**Mus musculus Transcription factor E2F6 (E2f6)**

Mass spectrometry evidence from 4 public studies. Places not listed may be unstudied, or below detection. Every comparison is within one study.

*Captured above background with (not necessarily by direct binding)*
- anti-HA pull-downs from nuclear extracts of mouse E14TG2a embryonic stem cells | 3xHA-E2F6 pull-down vs control pull-down | quantified only in HA-E2F6 (n=5)

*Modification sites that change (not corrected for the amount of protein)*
- S12 phosphorylation (O54917): 3T3-L1 adipocytes differentiated in culture from fibroblasts | insulin stimulation vs no insulin, both untreated | 1.7-fold lower (n=4)
- S12 phosphorylation (O54917): mouse Ba/F3 pro-B cells expressing JAK2 | ruxolitinib and EPO vs EPO alone, wild-type JAK2 | 2.7-fold higher (n=4)
- S12 phosphorylation (UID23017): mouse IB10 embryonic stem cells | 0.1 Gy X-rays vs unirradiated, 0.5 h after irradiation | 2.3-fold lower (n=6)
- S254 phosphorylation (O54917): mouse Ba/F3 pro-B cells expressing JAK2 | JAK2 V617F vs wild-type JAK2, both untreated | quantified only in WT untreated (n=4)
- S254 phosphorylation (O54917): mouse Ba/F3 pro-B cells expressing JAK2 | EPO vs untreated, wild-type JAK2 | 15-fold lower (n=4)